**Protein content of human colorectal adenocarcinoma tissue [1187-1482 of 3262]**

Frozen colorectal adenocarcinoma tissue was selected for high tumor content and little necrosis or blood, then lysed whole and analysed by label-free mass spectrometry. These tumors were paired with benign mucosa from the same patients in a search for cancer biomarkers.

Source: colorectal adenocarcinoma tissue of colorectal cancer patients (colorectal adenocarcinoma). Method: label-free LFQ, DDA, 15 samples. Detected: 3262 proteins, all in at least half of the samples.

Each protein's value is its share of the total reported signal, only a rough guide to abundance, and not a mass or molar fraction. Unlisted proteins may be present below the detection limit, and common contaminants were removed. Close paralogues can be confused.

1187. RAB8A, Ras-related protein Rab-8A | 79 ppm
1188. CASP1, Caspase-1 | 79 ppm
1189. GCLM, Glutamate--cysteine ligase regulatory subunit | 79 ppm
1190. TOP1, DNA topoisomerase 1 | 79 ppm
1191. CD2AP, CD2-associated protein | 79 ppm
1192. ALDH16A1, Aldehyde dehydrogenase family 16 member A1 | 78 ppm
1193. SSRP1, FACT complex subunit SSRP1 | 78 ppm
1194. MAPK3, Mitogen-activated protein kinase 3 | 78 ppm
1195. NAPA, Alpha-soluble NSF attachment protein | 78 ppm
1196. HK3, Hexokinase-3 | 78 ppm
1197. CNP, 2',3'-cyclic-nucleotide 3'-phosphodiesterase | 78 ppm
1198. APOE, Apolipoprotein E | 78 ppm
1199. SIAE, Sialate O-acetylesterase | 78 ppm
1200. CD81, CD81 antigen | 78 ppm
1201. CPT1A, Carnitine O-palmitoyltransferase 1, liver isoform | 78 ppm
1202. GBE1, 1,4-alpha-glucan-branching enzyme | 77 ppm
1203. HEBP2, Heme-binding protein 2 | 77 ppm
1204. ALAD, Delta-aminolevulinic acid dehydratase | 77 ppm
1205. AIMP2, Aminoacyl tRNA synthase complex-interacting multifunctional protein 2 | 77 ppm
1206. SNRNP70, U1 small nuclear ribonucleoprotein 70 kDa | 77 ppm
1207. DNAJA1, DnaJ homolog subfamily A member 1 | 76 ppm
1208. ACOT9, Acyl-coenzyme A thioesterase 9, mitochondrial | 76 ppm
1209. UQCRB, Cytochrome b-c1 complex subunit 7 | 76 ppm
1210. AMBP, Protein AMBP | 76 ppm
1211. PCYOX1, Prenylcysteine oxidase 1 | 76 ppm
1212. UMPS, Uridine 5'-monophosphate synthase | 76 ppm
1213. TXNDC17, Thioredoxin domain-containing protein 17 | 76 ppm
1214. UBA2, SUMO-activating enzyme subunit 2 | 76 ppm
1215. ERH, Enhancer of rudimentary homolog | 76 ppm
1216. PLBD1, Phospholipase B-like 1 | 76 ppm
1217. FIS1, Mitochondrial fission 1 protein | 76 ppm
1218. MTREX, Exosome RNA helicase MTR4 | 75 ppm
1219. CLTA, Clathrin light chain A | 75 ppm
1220. ARFIP1, Arfaptin-1 | 75 ppm
1221. CSNK2A1, Casein kinase II subunit alpha | 75 ppm
1222. S100A16, Protein S100-A16 | 75 ppm
1223. SEC24C, Protein transport protein Sec24C | 75 ppm
1224. NOP56, Nucleolar protein 56 | 75 ppm
1225. THRAP3, Thyroid hormone receptor-associated protein 3 | 75 ppm
1226. NAXE, NAD(P)H-hydrate epimerase | 75 ppm
1227. DIABLO, Diablo IAP-binding mitochondrial protein | 75 ppm
1228. RBM39, RNA-binding protein 39 | 75 ppm
1229. AHCYL2, Adenosylhomocysteinase 3 | 75 ppm
1230. MANF, Mesencephalic astrocyte-derived neurotrophic factor | 74 ppm
1231. ACY1, Aminoacylase-1 | 74 ppm
1232. PGRMC1, Membrane-associated progesterone receptor component 1 | 74 ppm
1233. MAP2K1, Dual specificity mitogen-activated protein kinase kinase 1 | 74 ppm
1234. RNASET2, Ribonuclease T2 | 73 ppm
1235. LANCL1, Glutathione S-transferase LANCL1 | 73 ppm
1236. RPS25, Small ribosomal subunit protein eS25 | 73 ppm
1237. MMP9, Matrix metalloproteinase-9 | 73 ppm
1238. SRSF2, Serine/arginine-rich splicing factor 2 | 73 ppm
1239. ITGA1, Integrin alpha-1 | 73 ppm
1240. UBE2L6, Ubiquitin/ISG15-conjugating enzyme E2 L6 | 73 ppm
1241. PON2, Serum paraoxonase/arylesterase 2 | 72 ppm
1242. CLINT1, Clathrin interactor 1 | 72 ppm
1243. LIMS2, LIM and senescent cell antigen-like-containing domain protein 2 | 72 ppm
1244. HDHD5, Haloacid dehalogenase-like hydrolase domain-containing 5 | 72 ppm
1245. NIPSNAP2, Protein NipSnap homolog 2 | 72 ppm
1246. KNS2, Kinesin light chain 1 | 72 ppm
1247. RHOC, Rho-related GTP-binding protein RhoC | 72 ppm
1248. MUC13, Mucin-13 | 72 ppm
1249. SBDS, Ribosome maturation protein SBDS | 72 ppm
1250. ACIN1, Apoptotic chromatin condensation inducer in the nucleus | 72 ppm
1251. SFXN1, Sideroflexin-1 | 72 ppm
1252. SNX2, Sorting nexin-2 | 72 ppm
1253. DCPS, m7GpppX diphosphatase | 72 ppm
1254. GNPDA1, Glucosamine-6-phosphate deaminase 1 | 72 ppm
1255. DDX21, Nucleolar RNA helicase 2 | 72 ppm
1256. OPA1, Dynamin-like GTPase OPA1, mitochondrial | 72 ppm
1257. HSD17B11, Estradiol 17-beta-dehydrogenase 11 | 71 ppm
1258. ANXA7, Annexin A7 | 71 ppm
1259. NUCB2, Nucleobindin-2 | 71 ppm
1260. CARM1, Histone-arginine methyltransferase CARM1 | 71 ppm
1261. GSTT1, Glutathione S-transferase theta-1 | 71 ppm
1262. AP1G1, AP-1 complex subunit gamma-1 | 71 ppm
1263. SRP72, Signal recognition particle subunit SRP72 | 71 ppm
1264. SMTN, Smoothelin | 71 ppm
1265. TMED2, Transmembrane emp24 domain-containing protein 2 | 71 ppm
1266. HNRNPDL, Heterogeneous nuclear ribonucleoprotein D-like | 71 ppm
1267. COL1A1 | 71 ppm
1268. FMC1/LUC7L2, Protein FMC1 homolog | 71 ppm
1269. PTBP3, Polypyrimidine tract-binding protein 3 | 71 ppm
1270. SUN2, SUN domain-containing protein 2 | 71 ppm
1271. RANGAP1, Ran GTPase-activating protein 1 | 70 ppm
1272. SKIC8, Superkiller complex protein 8 | 70 ppm
1273. CNPY2, Protein canopy homolog 2 | 70 ppm
1274. RO60, RNA-binding protein RO60 | 70 ppm
1275. HEL-S-51, Vitamin D-binding protein | 70 ppm
1276. CTSL, Procathepsin L | 70 ppm
1277. MYO6, Unconventional myosin-VI | 70 ppm
1278. FLJ20699 | 70 ppm
1279. TBCA, Tubulin-specific chaperone A | 70 ppm
1280. PSMD12, 26S proteasome non-ATPase regulatory subunit 12 | 70 ppm
1281. BSG, Basigin | 70 ppm
1282. SNRPD3, Small nuclear ribonucleoprotein Sm D3 | 70 ppm
1283. ACP1, Low molecular weight phosphotyrosine protein phosphatase | 70 ppm
1284. AIMP1, Aminoacyl tRNA synthase complex-interacting multifunctional protein 1 | 70 ppm
1285. NDUFV2, NADH dehydrogenase [ubiquinone] flavoprotein 2, mitochondrial | 70 ppm
1286. CAV1, Caveolin-1 | 69 ppm
1287. RPA1, Replication protein A 70 kDa DNA-binding subunit | 69 ppm
1288. SEC23IP, SEC23-interacting protein | 69 ppm
1289. ABCD3, ATP-binding cassette sub-family D member 3 | 69 ppm
1290. COX7A2, Cytochrome c oxidase subunit 7A2, mitochondrial | 69 ppm
1291. ADAR, Double-stranded RNA-specific adenosine deaminase | 69 ppm
1292. CMAS, N-acylneuraminate cytidylyltransferase | 69 ppm
1293. NSFL1C, NSFL1 cofactor | 69 ppm
1294. NME1, Nucleoside diphosphate kinase A | 68 ppm
1295. PLCB3, 1-phosphatidylinositol 4,5-bisphosphate phosphodiesterase beta-3 | 68 ppm
1296. SAR1B, Small COPII coat GTPase SAR1B | 68 ppm
1297. EIF3D, Eukaryotic translation initiation factor 3 subunit D | 68 ppm
1298. RPL22, Large ribosomal subunit protein eL22 | 68 ppm
1299. GYG1, Glycogenin-1 | 68 ppm
1300. LAMTOR5, Ragulator complex protein LAMTOR5 | 68 ppm
1301. GAA, Lysosomal alpha-glucosidase | 68 ppm
1302. MARCKS, Myristoylated alanine-rich C-kinase substrate | 68 ppm
1303. LGMN, Legumain | 68 ppm
1304. PGM3, Phosphoacetylglucosamine mutase | 68 ppm
1305. COL1A2, Collagen alpha-2(I) chain | 68 ppm
1306. TSTD1, Thiosulfate:glutathione sulfurtransferase | 68 ppm
1307. LMO7, LIM domain only protein 7 | 68 ppm
1308. FAM120A, Constitutive coactivator of PPAR-gamma-like protein 1 | 68 ppm
1309. UCHL3, Ubiquitin carboxyl-terminal hydrolase isozyme L3 | 68 ppm
1310. PEF1, Peflin | 67 ppm
1311. TNXB, Tenascin XB | 67 ppm
1312. HCFC1, Host cell factor 1 | 67 ppm
1313. IVD, Isovaleryl-CoA dehydrogenase, mitochondrial | 67 ppm
1314. STXBP2, Syntaxin-binding protein 2 | 67 ppm
1315. SEC24D, Protein transport protein Sec24D | 67 ppm
1316. ECHDC1, Ethylmalonyl-CoA decarboxylase | 67 ppm
1317. ARF5, ADP-ribosylation factor 5 | 67 ppm
1318. EIF3H, Eukaryotic translation initiation factor 3 subunit H | 67 ppm
1319. HMGCS1, Hydroxymethylglutaryl-CoA synthase, cytoplasmic | 67 ppm
1320. AGK, Acylglycerol kinase, mitochondrial | 67 ppm
1321. SRSF10, Serine/arginine-rich splicing factor 10 | 67 ppm
1322. PRRC1, Protein PRRC1 | 67 ppm
1323. ITGA2, Integrin alpha-2 | 66 ppm
1324. HP1BP3, Heterochromatin protein 1-binding protein 3 | 66 ppm
1325. ESRP1, Epithelial splicing regulatory protein 1 | 66 ppm
1326. FDPS, Farnesyl pyrophosphate synthase | 66 ppm
1327. CIRBP, Cold-inducible RNA-binding protein | 66 ppm
1328. HDHD3 | 66 ppm
1329. NPC2, NPC intracellular cholesterol transporter 2 | 66 ppm
1330. TMEM43, Transmembrane protein 43 | 66 ppm
1331. TWF1, Twinfilin-1 | 66 ppm
1332. CHCHD3, MICOS complex subunit MIC19 | 66 ppm
1333. IGHV, Ig kappa chain V-III region B6 | 66 ppm
1334. FKBP10, Peptidyl-prolyl cis-trans isomerase FKBP10 | 66 ppm
1335. CD59, CD59 glycoprotein | 65 ppm
1336. TFG, Protein TFG | 65 ppm
1337. ITIH5, Inter-alpha-trypsin inhibitor heavy chain H5 | 65 ppm
1338. ACSS2, Acetyl-coenzyme A synthetase, cytoplasmic | 65 ppm
1339. MCTS1, Malignant T-cell-amplified sequence 1 | 65 ppm
1340. SRP14, Signal recognition particle 14 kDa protein | 65 ppm
1341. FAHD1, Oxaloacetate tautomerase FAHD1, mitochondrial | 65 ppm
1342. VWF, von Willebrand factor | 64 ppm
1343. SDHB, Succinate dehydrogenase [ubiquinone] iron-sulfur subunit, mitochondrial | 64 ppm
1344. TUBB4A, Tubulin beta-4A chain | 64 ppm
1345. VPS26A, Vacuolar protein sorting-associated protein 26A | 64 ppm
1346. NUDC, Nuclear migration protein nudC | 64 ppm
1347. CTSZ, Cathepsin Z | 64 ppm
1348. CUL4A, Cullin-4A | 64 ppm
1349. RCN3, Reticulocalbin-3 | 64 ppm
1350. TOM1, Target of Myb1 membrane trafficking protein | 64 ppm
1351. MNDA, Myeloid cell nuclear differentiation antigen | 64 ppm
1352. TMT1A, Thiol S-methyltransferase TMT1A | 64 ppm
1353. DMD, Dystrophin | 64 ppm
1354. PMPCA, Mitochondrial-processing peptidase subunit alpha | 63 ppm
1355. EPHX2, Bifunctional epoxide hydrolase 2 | 63 ppm
1356. PRKAR1A, cAMP-dependent protein kinase type I-alpha regulatory subunit | 63 ppm
1357. LGALS9, Galectin-9 | 63 ppm
1358. PRKACB, cAMP-dependent protein kinase catalytic subunit beta | 63 ppm
1359. SF1, Splicing factor 1 | 63 ppm
1360. TPT1, Translationally-controlled tumor protein | 63 ppm
1361. CD44, CD44 antigen | 63 ppm
1362. GMFB, Glia maturation factor beta | 63 ppm
1363. IDE, Insulin-degrading enzyme | 63 ppm
1364. FUCA1, Tissue alpha-L-fucosidase | 63 ppm
1365. PTPRC, Receptor-type tyrosine-protein phosphatase C | 63 ppm
1366. CCAR1, Cell division cycle and apoptosis regulator protein 1 | 63 ppm
1367. BCAT2, Branched-chain-amino-acid aminotransferase, mitochondrial | 63 ppm
1368. FAM98B, Protein FAM98B | 62 ppm
1369. MYBBP1A, Myb-binding protein 1A | 62 ppm
1370. NIBAN1, Protein Niban 1 | 62 ppm
1371. IAH1, Isoamyl acetate-hydrolyzing esterase 1 homolog | 62 ppm
1372. PPCS, Phosphopantothenate--cysteine ligase | 62 ppm
1373. AFM, Afamin | 62 ppm
1374. CTSH, Pro-cathepsin H | 62 ppm
1375. UBE2D3/UBE2D2, Ubiquitin-conjugating enzyme E2 D3 | 62 ppm
1376. GPA33, Cell surface A33 antigen | 62 ppm
1377. C1R, Complement C1r subcomponent | 62 ppm
1378. GM2A, Ganglioside GM2 activator | 61 ppm
1379. ATP5MG, ATP synthase F(0) complex subunit g, mitochondrial | 61 ppm
1380. SAFB, Scaffold attachment factor B1 | 61 ppm
1381. BROX, BRO1 domain-containing protein BROX | 61 ppm
1382. LIMS1, LIM and senescent cell antigen-like-containing domain protein 1 | 61 ppm
1383. SRM, Spermidine synthase | 61 ppm
1384. ITPA, Inosine triphosphate pyrophosphatase | 61 ppm
1385. CRYL1, Lambda-crystallin homolog | 61 ppm
1386. NUP160, Nuclear pore complex protein Nup160 | 61 ppm
1387. ASL, Argininosuccinate lyase | 61 ppm
1388. CPSF6, Cleavage and polyadenylation specificity factor subunit 6 | 61 ppm
1389. PHGDH, D-3-phosphoglycerate dehydrogenase | 61 ppm
1390. NMT1, Glycylpeptide N-tetradecanoyltransferase 1 | 61 ppm
1391. SMC3, Structural maintenance of chromosomes protein 3 | 61 ppm
1392. ACTR1B, Beta-centractin | 60 ppm
1393. NOP58, Nucleolar protein 58 | 60 ppm
1394. TUBA1C, Tubulin alpha-1C chain | 60 ppm
1395. ADSS2, Adenylosuccinate synthetase isozyme 2 | 60 ppm
1396. RALY, RNA-binding protein Raly | 60 ppm
1397. CRKL, Crk-like protein | 60 ppm
1398. SNU13, NHP2-like protein 1 | 60 ppm
1399. TICAM2/TMED7, TIR domain-containing adapter molecule 2 | 60 ppm
1400. RAD23A, UV excision repair protein RAD23 homolog A | 60 ppm
1401. MYO1E, Unconventional myosin-Ie | 60 ppm
1402. SNRPD2, Small nuclear ribonucleoprotein Sm D2 | 60 ppm
1403. SERPINF2, Alpha-2-antiplasmin | 60 ppm
1404. PFKM, ATP-dependent 6-phosphofructokinase, muscle type | 59 ppm
1405. LTB4DH | 59 ppm
1406. RPL13A/RPL13AP3, Large ribosomal subunit protein uL13 | 59 ppm
1407. CARHSP1, Calcium-regulated heat-stable protein 1 | 59 ppm
1408. EHD4, EH domain-containing protein 4 | 59 ppm
1409. MAT2A, S-adenosylmethionine synthase isoform type-2 | 59 ppm
1410. SEPTIN10, Septin-10 | 59 ppm
1411. SEC22B, Vesicle-trafficking protein SEC22b | 59 ppm
1412. AP3D1, AP-3 complex subunit delta-1 | 59 ppm
1413. SNRPF, Small nuclear ribonucleoprotein F | 59 ppm
1414. SRP9, Signal recognition particle 9 kDa protein | 59 ppm
1415. EPX, Eosinophil peroxidase | 59 ppm
1416. RPS27L, Ribosomal protein eS27-like | 59 ppm
1417. PFDN5, Prefoldin subunit 5 | 59 ppm
1418. HEL-214, Epididymis luminal protein 214 | 59 ppm
1419. NDRG2, Protein NDRG2 | 59 ppm
1420. ALDH6A1, Methylmalonate-semialdehyde/malonate-semialdehyde dehydrogenase [acylating], mitochondrial | 58 ppm
1421. FKBP3, Peptidyl-prolyl cis-trans isomerase FKBP3 | 58 ppm
1422. RCC1, Regulator of chromosome condensation | 58 ppm
1423. CDV3, Protein CDV3 homolog | 58 ppm
1424. RPL18A, 60S ribosomal protein L18a | 58 ppm
1425. RBP4, Retinol-binding protein 4 | 58 ppm
1426. HINT2, Adenosine 5'-monophosphoramidase HINT2 | 58 ppm
1427. BTF3, Transcription factor BTF3 | 58 ppm
1428. FLOT1, Flotillin-1 | 58 ppm
1429. SAE1, SUMO-activating enzyme subunit 1 | 58 ppm
1430. SRRT, Serrate RNA effector molecule homolog | 58 ppm
1431. DNAJB1, DnaJ homolog subfamily B member 1 | 58 ppm
1432. COL4A2, Collagen alpha-2(IV) chain | 58 ppm
1433. DDX19A, ATP-dependent RNA helicase DDX19A | 58 ppm
1434. PDIA5, Protein disulfide-isomerase A5 | 57 ppm
1435. NDUFAB1, Acyl carrier protein, mitochondrial | 57 ppm
1436. MCU, Calcium uniporter protein, mitochondrial | 57 ppm
1437. SNX9, Sorting nexin-9 | 57 ppm
1438. SEPHS1, Selenide, water dikinase 1 | 57 ppm
1439. NHERF1, Na(+)/H(+) exchange regulatory cofactor NHE-RF1 | 57 ppm
1440. PRPF31, U4/U6 small nuclear ribonucleoprotein Prp31 | 57 ppm
1441. EIF4E, Eukaryotic translation initiation factor 4E | 57 ppm
1442. BPNT1, 3'(2'),5'-bisphosphate nucleotidase 1 | 57 ppm
1443. GAK, Cyclin-G-associated kinase | 57 ppm
1444. SOD3, Extracellular superoxide dismutase [Cu-Zn] | 57 ppm
1445. CLTB, Clathrin light chain B | 57 ppm
1446. HLA-DRB1, HLA class II histocompatibility antigen, DRB1 beta chain | 57 ppm
1447. FAM114A1, Protein NOXP20 | 56 ppm
1448. LAMTOR1, Ragulator complex protein LAMTOR1 | 56 ppm
1449. PITPNB, Phosphatidylinositol transfer protein beta isoform | 56 ppm
1450. ENOPH1, Enolase-phosphatase E1 | 56 ppm
1451. PACSIN2, Protein kinase C and casein kinase substrate in neurons protein 2 | 56 ppm
1452. NDUFA8, NADH dehydrogenase [ubiquinone] 1 alpha subcomplex subunit 8 | 56 ppm
1453. PPP2R2A, Serine/threonine-protein phosphatase 2A 55 kDa regulatory subunit B alpha isoform | 56 ppm
1454. PTRHD1, Putative peptidyl-tRNA hydrolase PTRHD1 | 56 ppm
1455. RBM25, RNA-binding protein 25 | 56 ppm
1456. AP2M1, AP-2 complex subunit mu | 56 ppm
1457. PNPT1, Polyribonucleotide nucleotidyltransferase 1, mitochondrial | 56 ppm
1458. ACTL6A, Actin-like protein 6A | 56 ppm
1459. TAPBP, Tapasin | 56 ppm
1460. HDAC1, Histone deacetylase 1 | 56 ppm
1461. MACF1, Microtubule actin crosslinking factor 1 | 56 ppm
1462. AP3B1, AP-3 complex subunit beta-1 | 56 ppm
1463. SEPTIN8, Septin-8 | 56 ppm
1464. TAP2, Antigen peptide transporter 2 | 55 ppm
1465. PPM1F, Protein phosphatase 1F | 55 ppm
1466. LETM1, Mitochondrial proton/calcium exchanger protein | 55 ppm
1467. RECQL, ATP-dependent DNA helicase Q1 | 55 ppm
1468. AGPS, Alkyldihydroxyacetonephosphate synthase, peroxisomal | 55 ppm
1469. NOLC1, Nucleolar and coiled-body phosphoprotein 1 | 55 ppm
1470. CSRP2, Cysteine and glycine-rich protein 2 | 55 ppm
1471. ITGAV, Integrin alpha-V | 55 ppm
1472. HDHD2, Haloacid dehalogenase-like hydrolase domain-containing protein 2 | 55 ppm
1473. EIF3K, Eukaryotic translation initiation factor 3 subunit K | 55 ppm
1474. VAPA, Vesicle-associated membrane protein-associated protein A | 55 ppm
1475. PYCR1, Pyrroline-5-carboxylate reductase 1, mitochondrial | 55 ppm
1476. NIT1, Deaminated glutathione amidase | 55 ppm
1477. SMC1A, Structural maintenance of chromosomes protein 1A | 55 ppm
1478. DNAJB11, DnaJ homolog subfamily B member 11 | 55 ppm
1479. CDC5L, Cell division cycle 5-like protein | 55 ppm
1480. GOLGB1, Golgin subfamily B member 1 | 54 ppm
1481. ILVBL, 2-hydroxyacyl-CoA lyase 2 | 54 ppm
1482. ACAD9, Complex I assembly factor ACAD9, mitochondrial | 54 ppm